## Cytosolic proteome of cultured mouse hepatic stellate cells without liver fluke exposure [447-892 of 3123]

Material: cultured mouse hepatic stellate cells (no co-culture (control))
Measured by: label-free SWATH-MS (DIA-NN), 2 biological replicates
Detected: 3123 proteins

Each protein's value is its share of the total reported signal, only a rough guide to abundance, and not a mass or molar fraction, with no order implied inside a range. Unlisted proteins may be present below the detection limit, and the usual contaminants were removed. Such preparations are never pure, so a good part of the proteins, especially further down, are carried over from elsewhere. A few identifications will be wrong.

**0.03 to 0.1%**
gene	description
Abce1	ATP-binding cassette sub-family E member 1
Acat2	Acetyl-CoA acetyltransferase, cytosolic
Actr2	Actin-related protein 2
Actr3	Actin-related protein 3
Adk	Adenosine kinase
Ahcyl1	S-adenosylhomocysteine hydrolase-like protein 1
Aimp1	Aminoacyl tRNA synthase complex-interacting multifunctional protein 1
Aldh2	Aldehyde dehydrogenase, mitochondrial
Arpc1b	Actin-related protein 2/3 complex subunit 1B
Arpc3	Actin-related protein 2/3 complex subunit 3
Atp5f1b	ATP synthase F(1) complex catalytic subunit beta, mitochondrial
Bzw1	eIF5-mimic protein 2
Calm1/Calm2/Calm3	Calmodulin-1
Capzb	F-actin-capping protein subunit beta
Cdk1	Cyclin-dependent kinase 1
Cdv3	Protein CDV3
Copb1	Coatomer subunit beta
Copb2	Coatomer subunit beta'
Ctsa	Lysosomal protective protein
Ddx21	Nucleolar RNA helicase 2
Dnpep	Aspartyl aminopeptidase
Eif3h	Eukaryotic translation initiation factor 3 subunit H
Eif3k	Eukaryotic translation initiation factor 3 subunit K
Eif4e	Eukaryotic translation initiation factor 4E
Eif4g1	Eukaryotic translation initiation factor 4 gamma 1
Eif5b	Eukaryotic translation initiation factor 5B
Elavl1	ELAV-like protein 1
Erp29	Endoplasmic reticulum resident protein 29
Fbl	rRNA 2'-O-methyltransferase fibrillarin
Fstl1	Follistatin-related protein 1
G6pdx	Glucose-6-phosphate 1-dehydrogenase X
Gps1	COP9 signalosome complex subunit 1
H1-4	Histone H1.4
Hdlbp	Vigilin
Iqgap1	Ras GTPase-activating-like protein IQGAP1
Lamp2	Lysosome-associated membrane glycoprotein 2
Lgals3	Galectin-3
Myl6	Myosin light polypeptide 6
Otub1	Ubiquitin thioesterase OTUB1
Pcbp2	Poly(rC)-binding protein 2
Pfkl	ATP-dependent 6-phosphofructokinase, liver type
Pgp	Glycerol-3-phosphate phosphatase
Phldb2	Pleckstrin homology-like domain family B member 2
Pld3	5'-3' exonuclease PLD3
Pnp	Purine nucleoside phosphorylase
Prps2	Ribose-phosphate pyrophosphokinase 2
Psmb3	Proteasome subunit beta type-3
Psmb4	Proteasome subunit beta type-4
Psmd2	26S proteasome non-ATPase regulatory subunit 2
Psmd6	26S proteasome non-ATPase regulatory subunit 6
Psph	Phosphoserine phosphatase
Ptbp1	Polypyrimidine tract-binding protein 1
Rab7a	Ras-related protein Rab-7a
Rbbp7	Histone-binding protein RBBP7
Rcn3	Reticulocalbin-3
Rdx	Radixin
Rexo2	Oligoribonuclease, mitochondrial
Rhoa	Transforming protein RhoA
Sars1	Serine--tRNA ligase, cytoplasmic
Scpep1	Retinoid-inducible serine carboxypeptidase
Septin2	Septin-2
Sptbn1	Spectrin beta chain, non-erythrocytic 1
Srsf6	Serine/arginine-rich splicing factor 6
Srsf7	Serine/arginine-rich splicing factor 7
Sumo1	Small ubiquitin-related modifier 1
Tbc1d15	TBC1 domain family member 15
Thbs1	Thrombospondin-1
Tpm2	Tropomyosin beta chain
transcript=maker-scaffold10x_172_pilon-snap-gene-0.73-mRNA-1	
transcript=maker-scaffold10x_311_pilon-augustus-gene-0.72-mRNA-1	
Xdh	Xanthine dehydrogenase/oxidase
Xpo1	Exportin-1
Ybx1	Y-box-binding protein 1

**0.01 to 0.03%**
symbol	description
Aacs	Acetoacetyl-CoA synthetase
Abcf1	ATP-binding cassette sub-family F member 1
Abcf2	ATP-binding cassette sub-family F member 2
Abracl	Costars family protein ABRACL
Acadl	Long-chain specific acyl-CoA dehydrogenase, mitochondrial
Acot2	Acyl-coenzyme A thioesterase 2, mitochondrial
Acot7	Cytosolic acyl coenzyme A thioester hydrolase
Adh5	Alcohol dehydrogenase class-3
Adrm1	Proteasomal ubiquitin receptor ADRM1
Adss2	Adenylosuccinate synthetase isozyme 2
Afdn	Afadin
Ahcyl2/Ahcyl1	Putative adenosylhomocysteinase 3
Aimp2	Aminoacyl tRNA synthase complex-interacting multifunctional protein 2
Aip	AH receptor-interacting protein
Akr1a1	Aldo-keto reductase family 1 member A1
Akr1b8	Aldose reductase-related protein 2
Alad	Delta-aminolevulinic acid dehydratase
Aldh1a1	Aldehyde dehydrogenase 1A1
Aldh9a1	4-trimethylaminobutyraldehyde dehydrogenase
Anp32b	Acidic leucine-rich nuclear phosphoprotein 32 family member B
Anxa7	Annexin A7
Ap1b1/Ap2b1	AP-1 complex subunit beta-1
Ap1m1	AP-1 complex subunit mu-1
Ap2b1	AP-2 complex subunit beta
Ap2m1	AP-2 complex subunit mu
Ap2s1	AP-2 complex subunit sigma
Apex1	DNA repair nuclease/redox regulator APEX1
Api5	Apoptosis inhibitor 5
Arcn1	Coatomer subunit delta
Arhgap1	Rho GTPase-activating protein 1
Arpc2	Actin-related protein 2/3 complex subunit 2
Asah1	Acid ceramidase
Atp6v1a	V-type proton ATPase catalytic subunit A
Atp6v1b2	V-type proton ATPase subunit B, brain isoform
Atxn2l	Ataxin-2-like protein
Bax	Apoptosis regulator BAX
Baz2a	Bromodomain adjacent to zinc finger domain protein 2A
Bgn	Biglycan
Bles03	UPF0696 protein C11orf68 homolog
Blvrb	Flavin reductase (NADPH)
Cacybp	Calcyclin-binding protein
Cad	Multifunctional protein CAD
Cant1	Soluble calcium-activated nucleotidase 1
Capns1	Calpain small subunit 1
Capza1	F-actin-capping protein subunit alpha-1
Cars1	Cysteine--tRNA ligase, cytoplasmic
Casp3	Caspase-3
Cast	Calpastatin
Cbx5	Chromobox protein homolog 5
Ccdc71	Coiled-coil domain-containing protein 71
Ccn1	CCN family member 1
Ccn2	CCN family member 2
Cd44	CD44 antigen
Cdc37	Hsp90 co-chaperone Cdc37
Cdk2	Cyclin-dependent kinase 2
Celf1	CUGBP Elav-like family member 1
Cfdp1	Craniofacial development protein 1
Chmp4b	Charged multivesicular body protein 4b
Clic4	Chloride intracellular channel protein 4
Clpx	ATP-dependent clpX-like chaperone, mitochondrial
Cluh	Clustered mitochondria protein homolog
Cmpk1	UMP-CMP kinase
Cnbp	CCHC-type zinc finger nucleic acid binding protein
Cnn3	Calponin-3
Cnpy2	Protein canopy homolog 2
Col6a2	Collagen alpha-2(VI) chain
Copg1	Coatomer subunit gamma-1
Cops2	COP9 signalosome complex subunit 2
Cops4	COP9 signalosome complex subunit 4
Cops6	COP9 signalosome complex subunit 6
Coro1b	Coronin-1B
Cox6b1	Cytochrome c oxidase subunit 6B1
Cpne1	Copine-1
Cpne3	Copine-3
Cs	Citrate synthase, mitochondrial
Csde1	Cold shock domain-containing protein E1
Csnk2a1	Casein kinase II subunit alpha
Csnk2b	Casein kinase II subunit beta
Ctps1	CTP synthase 1
Ctsl	Procathepsin L
Cul3	Cullin-3
Cyb5r3	NADH-cytochrome b5 reductase 3
Cycs	Cytochrome c, somatic
Dazap1	DAZ-associated protein 1
Dbnl	Drebrin-like protein
Dcps	m7GpppX diphosphatase
Dctn2	Dynactin subunit 2
Ddah2	Putative hydrolase DDAH2
Ddx1	ATP-dependent RNA helicase DDX1
Ddx6	Probable ATP-dependent RNA helicase DDX6
Dhx15	ATP-dependent RNA helicase DHX15
Dlk1	Protein delta homolog 1
Dnaja1	DnaJ homolog subfamily A member 1
Dnajc7	DnaJ homolog subfamily C member 7
Dpp3	Dipeptidyl peptidase 3
Drg1	Developmentally-regulated GTP-binding protein 1
Drg2	Developmentally-regulated GTP-binding protein 2
Dync1h1	Cytoplasmic dynein 1 heavy chain 1
Eftud2	116 kDa U5 small nuclear ribonucleoprotein component
Ehd1	EH domain-containing protein 1
Eif2a	Eukaryotic translation initiation factor 2A
Eif3f	Eukaryotic translation initiation factor 3 subunit F
Eif3i	Eukaryotic translation initiation factor 3 subunit I
Eif3j1/Eif3j2	Eukaryotic translation initiation factor 3 subunit J-A
Eif3l	Eukaryotic translation initiation factor 3 subunit L
Eif4a3	Eukaryotic initiation factor 4A-III
Eif4h	Eukaryotic translation initiation factor 4H
Eif5	Eukaryotic translation initiation factor 5
Eloc	Elongin-C
Epb41l2	Band 4.1-like protein 2
Ero1a	ERO1-like protein alpha
Erp44	Endoplasmic reticulum resident protein 44
Etf1	Eukaryotic peptide chain release factor subunit 1
Ewsr1	RNA-binding protein EWS
Fam50a	Protein FAM50A
Farsb	Phenylalanine--tRNA ligase beta subunit
Fbln2	Fibulin-2
Fdps	Farnesyl pyrophosphate synthase
Fen1	Flap endonuclease 1
Fh	Fumarate hydratase, mitochondrial
Fkbp2	Peptidyl-prolyl cis-trans isomerase FKBP2
Fkbp3	Peptidyl-prolyl cis-trans isomerase FKBP3
Fkbp5	Peptidyl-prolyl cis-trans isomerase FKBP5
Flii	Protein flightless-1 homolog
Fntb	Protein farnesyltransferase subunit beta
G3bp2	Ras GTPase-activating protein-binding protein 2
Galk1	Galactokinase
Galm	Galactose mutarotase
Gart	Trifunctional purine biosynthetic protein adenosine-3
Gba1	Lysosomal acid glucosylceramidase
Gcn1	Stalled ribosome sensor GCN1
Get3	ATPase GET3
Gfpt1	Glutamine--fructose-6-phosphate aminotransferase [isomerizing] 1
Gfus	GDP-L-fucose synthase
Gla	Alpha-galactosidase A
Glb1	Beta-galactosidase
Glo1	Lactoylglutathione lyase
Glod4	Glyoxalase domain-containing protein 4
Glrx3	Glutaredoxin-3
Gmfb	Glia maturation factor beta
Gmps	GMP synthase [glutamine-hydrolyzing]
Grb2	Growth factor receptor-bound protein 2
Grhpr	Glyoxylate reductase/hydroxypyruvate reductase
Grpel1	GrpE protein homolog 1, mitochondrial
Gsdmd	Gasdermin-D
Gspt1	Eukaryotic peptide chain release factor GTP-binding subunit ERF3A
Gsr	Glutathione reductase, mitochondrial
Gss	Glutathione synthetase
Gstm1	Glutathione S-transferase Mu 1
H1-5	Histone H1.5
Hk1	Hexokinase-1
Hk2	Hexokinase-2
Hmgb2	High mobility group protein B2
Hmgcs1	Hydroxymethylglutaryl-CoA synthase, cytoplasmic
Hnrnpm	Heterogeneous nuclear ribonucleoprotein M
Hprt1	Hypoxanthine-guanine phosphoribosyltransferase
Ide	Insulin-degrading enzyme
Idh1	Isocitrate dehydrogenase [NADP] cytoplasmic
Idh3b	Isocitrate dehydrogenase [NAD] subunit, mitochondrial
Idi1	Isopentenyl-diphosphate Delta-isomerase 1
Igf2bp3	Insulin-like growth factor 2 mRNA-binding protein 3
Ilf3	Interleukin enhancer-binding factor 3
Impa1	Inositol monophosphatase 1
Insrr	Insulin receptor-related protein
Ipo4	Importin-4
Ipo9	Importin-9
Jmjd6	Bifunctional arginine demethylase and lysyl-hydroxylase JMJD6
Jpt1	Jupiter microtubule associated homolog 1
Jpt2	Jupiter microtubule associated homolog 2
Khdrbs1	KH domain-containing, RNA-binding, signal transduction-associated protein 1
Khsrp	Far upstream element-binding protein 2
Kif5b	Kinesin-1 heavy chain
KRHB1_HUMAN	
Lamb1	Laminin subunit beta-1
Lamc1	Laminin subunit gamma-1
Larp1	La-related protein 1
Lin7c	Protein lin-7 homolog C
Lnpep	Leucyl-cystinyl aminopeptidase
Lpp	Lipoma-preferred partner homolog
Lrp1	Prolow-density lipoprotein receptor-related protein 1
Lrrfip1	Leucine-rich repeat flightless-interacting protein 1
Lsm3	U6 snRNA-associated Sm-like protein LSm3
Lsm6	U6 snRNA-associated Sm-like protein LSm6
Lsm8	U6 snRNA-associated Sm-like protein LSm8
Lta4h	Leukotriene A-4 hydrolase
Mad2l1	Mitotic spindle assembly checkpoint protein MAD2A
Map1b	Microtubule-associated protein 1B
Map1lc3a/Map1lc3b	Microtubule-associated protein 1 light chain 3 alpha
Map4	Microtubule-associated protein 4
Mapk1	Mitogen-activated protein kinase 1
Mapk3	Mitogen-activated protein kinase 3
Mapre1	Microtubule-associated protein RP/EB family member 1
Marcks	Myristoylated alanine-rich C-kinase substrate
Mat2a	S-adenosylmethionine synthase isoform type-2
Mat2b	Methionine adenosyltransferase 2 subunit beta
Mcm6	DNA replication licensing factor MCM6
Me1	NADP-dependent malic enzyme
Memo1	Protein MEMO1
Msrb3	Methionine-R-sulfoxide reductase B3, mitochondrial
Mta2	Metastasis-associated protein MTA2
Mthfd1l	Monofunctional C1-tetrahydrofolate synthase, mitochondrial
Mybbp1a	Myb-binding protein 1A
Myh10	Myosin-10
Myl12a	Myosin, light chain 12A, regulatory, non-sarcomeric
Myl9	Myosin regulatory light polypeptide 9
Mylk	Myosin light chain kinase, smooth muscle
Naa15	N-alpha-acetyltransferase 15, NatA auxiliary subunit
Naglu	Alpha-N-acetylglucosaminidase
Nampt	Nicotinamide phosphoribosyltransferase
Nans	N-acetylneuraminate-9-phosphate synthase
Naxe	NAD(P)H-hydrate epimerase
Nedd4l	E3 ubiquitin-protein ligase NEDD4-like
Nedd8	Ubiquitin-like protein NEDD8
Nenf	Neudesin
Niban2	Protein Niban 2
Nif3l1	NIF3-like protein 1
Nolc1	Nucleolar and coiled-body phosphoprotein 1
Nop56	Nucleolar protein 56
Npm3	Nucleoplasmin-3
Nsun2	RNA cytosine C(5)-methyltransferase NSUN2
Nudt21	Cleavage and polyadenylation specificity factor subunit 5
Nvl	Nuclear valosin-containing protein-like
Ogdh	2-oxoglutarate dehydrogenase complex component E1
Opa1	Dynamin-like GTPase OPA1, mitochondrial
Ostf1	Osteoclast-stimulating factor 1
Oxct1	Succinyl-CoA:3-ketoacid coenzyme A transferase 1, mitochondrial
P4ha1	Prolyl 4-hydroxylase subunit alpha-1
P4ha2	Prolyl 4-hydroxylase subunit alpha-2
Pacsin2	Protein kinase C and casein kinase substrate in neurons protein 2
Pafah1b2	Platelet-activating factor acetylhydrolase IB subunit alpha2
Pak1	Serine/threonine-protein kinase PAK 1
Pak2	Serine/threonine-protein kinase PAK 2
Palld	Palladin
Pbdc1	Protein PBDC1
Pdcd5	Programmed cell death protein 5
Pdcd6ip	Programmed cell death 6-interacting protein
Pdcl3	Phosducin-like protein 3
Pdlim5	PDZ and LIM domain protein 5
Pfas	Phosphoribosylformylglycinamidine synthase
Pfdn2	Prefoldin subunit 2
Pfdn6	Prefoldin subunit 6
Pgm1	Phosphoglucomutase-1
Pi4ka	Phosphatidylinositol 4-kinase alpha
Pkp1	Plakophilin-1
Pla2g4a	Cytosolic phospholipase A2
Plbd2	Putative phospholipase B-like 2
Plec	Plectin
Plin3	Perilipin-3
Plpbp	Pyridoxal phosphate homeostasis protein
Pls3	Plastin-3
Pmm2	Phosphomannomutase 2
Pnn	Pinin
Pofut2	GDP-fucose protein O-fucosyltransferase 2
Pola1	DNA polymerase alpha catalytic subunit
Ppm1g	Protein phosphatase 1G
Ppp1ca/Ppp1cb/Ppp1cc	Serine/threonine-protein phosphatase PP1-alpha catalytic subunit
Ppp1r12a	Protein phosphatase 1 regulatory subunit 12A
Ppp1r7	Protein phosphatase 1 regulatory subunit 7
Ppp2cb	Serine/threonine-protein phosphatase 2A catalytic subunit beta isoform
Prmt1	Protein arginine N-methyltransferase 1
Prpf8	Pre-mRNA-processing-splicing factor 8
Psmc6	26S proteasome regulatory subunit 10B
Psmd1	26S proteasome non-ATPase regulatory subunit 1
Psmd4	26S proteasome non-ATPase regulatory subunit 4
Psmd5	26S proteasome non-ATPase regulatory subunit 5
Psmd7	26S proteasome non-ATPase regulatory subunit 7
Psme2	Proteasome activator complex subunit 2
Ptgr1	Prostaglandin reductase 1
Ptms	Parathymosin
Puf60	Poly(U)-binding-splicing factor PUF60
Pygb	Glycogen phosphorylase, brain form
Pym1	Partner of Y14 and mago
Qars1	Glutamine--tRNA ligase
Rab11b/Rab11a	Ras-related protein Rab-11B
Rab14	Ras-related protein Rab-14
Rab1a	Ras-related protein Rab-1A
Ranbp3	Ran-binding protein 3
Rangap1	Ran GTPase-activating protein 1
Rap1a/Rap1b	Ras-related protein Rap-1A
Rbm39	RNA-binding protein 39
Rbm8a	RNA-binding protein 8A
Rcc2	Protein RCC2
Renbp	N-acylglucosamine 2-epimerase
Rin1	Ras and Rab interactor 1
Rpe	Ribulose-phosphate 3-epimerase
Rpl22l1	Ribosomal protein eL22-like 1
Rpl36a	Large ribosomal subunit protein eL42
Rpl39	Large ribosomal subunit protein eL39
Rps24	Small ribosomal subunit protein eS24
Rsu1	Ras suppressor protein 1
Rtn3	Reticulon-3
Ruvbl1	RuvB-like 1
Ruvbl2	RuvB-like 2
S100a11	Protein S100-A11
Sae1	SUMO-activating enzyme subunit 1
Sarnp	SAP domain-containing ribonucleoprotein
Sart3	Spliceosome associated factor 3, U4/U6 recycling protein
Sec31a	Protein transport protein Sec31A
Sepsecs	O-phosphoseryl-tRNA(Sec) selenium transferase
Septin7	Septin-7
Sf1	Splicing factor 1
Sf3b1	Splicing factor 3B subunit 1
Sf3b2	Splicing factor 3B subunit 2
Sf3b3	Splicing factor 3B subunit 3
Sgta	Small glutamine-rich tetratricopeptide repeat-containing protein alpha
Sh3bgrl	Adapter Sh3bgrl
Sh3bgrl3	SH3 domain-binding glutamic acid-rich-like protein 3
Sh3gl1	Endophilin-A2
Sh3kbp1	SH3 domain-containing kinase-binding protein 1
Slc25a4/Slc25a5	ADP/ATP translocase 1
Slc7a5	Large neutral amino acids transporter small subunit 1
Slk	STE20-like serine/threonine-protein kinase
Smc2	Structural maintenance of chromosomes protein 2
Smc4	Structural maintenance of chromosomes protein 4
Snrpa	U1 small nuclear ribonucleoprotein A
Snrpa1	U2 small nuclear ribonucleoprotein A'
Snrpe	Small nuclear ribonucleoprotein E
Snx2	Sorting nexin-2
Sord	Sorbitol dehydrogenase
Spag9	C-Jun-amino-terminal kinase-interacting protein 4
Sptan1	Spectrin alpha chain, non-erythrocytic 1
Sri	Sorcin
Srp14	Signal recognition particle 14 kDa protein
Srp68	Signal recognition particle subunit SRP68
Srrm2	Serine/arginine repetitive matrix protein 2
Srrt	Serrate RNA effector molecule homolog
Ssrp1	FACT complex subunit SSRP1
Strap	Serine-threonine kinase receptor-associated protein
Sugt1	Protein SGT1 homolog
Tbcb	Tubulin-folding cofactor B
Tbcc	Tubulin-specific chaperone C
Tbcd	Tubulin-specific chaperone D
Tcea1	Transcription elongation factor A protein 1
Thrap3	Thyroid hormone receptor-associated protein 3
Timp3	Metalloproteinase inhibitor 3
Tmod3	Tropomodulin-3
Tmx3	Protein disulfide-isomerase TMX3
Tomm34	Mitochondrial import receptor subunit TOM34
Tp53	Cellular tumor antigen p53
Tpm3	Tropomyosin alpha-3 chain
Tpp2	Tripeptidyl-peptidase 2
Tpr	Nucleoprotein TPR
transcript=maker-scaffold10x_390_pilon-snap-gene-0.27-mRNA-1	
transcript=maker-scaffold10x_534_pilon-snap-gene-0.45-mRNA-1	
Tsn	Translin
Ttll12	Tubulin--tyrosine ligase-like protein 12
Tubb2a/Tubb2b	Tubulin beta-2A chain
Twf1	Twinfilin-1
Txndc17	Thioredoxin domain-containing protein 17
U2af1	Splicing factor U2AF 35 kDa subunit
Uba2	SUMO-activating enzyme subunit 2
Ube2d3/Ube2d2	Ubiquitin-conjugating enzyme E2 D3
Ube2i	SUMO-conjugating enzyme UBC9
Ube2l3	Ubiquitin-conjugating enzyme E2 L3
Ube2m	NEDD8-conjugating enzyme Ubc12
Ube2z	Ubiquitin-conjugating enzyme E2 Z
Uchl5	Ubiquitin carboxyl-terminal hydrolase isozyme L5
Uggt1	UDP-glucose:glycoprotein glucosyltransferase 1
Ugp2	UTP--glucose-1-phosphate uridylyltransferase
Umps	Uridine 5'-monophosphate synthase
Uso1	General vesicular transport factor p115
Usp14	Ubiquitin carboxyl-terminal hydrolase 14
Usp5	Ubiquitin carboxyl-terminal hydrolase 5
Usp9x	Ubiquitin carboxyl-terminal hydrolase 9X
Vat1l	Synaptic vesicle membrane protein VAT-1 homolog-like
Vbp1	Prefoldin subunit 3
Xpnpep1	Xaa-Pro aminopeptidase 1
Xpo5	Exportin-5
Yars1	Tyrosine--tRNA ligase, cytoplasmic
Ybx3	Y-box-binding protein 3
Ykt6	Synaptobrevin homolog YKT6
Zmpste24	CAAX prenyl protease 1 homolog
Znrd2	Protein ZNRD2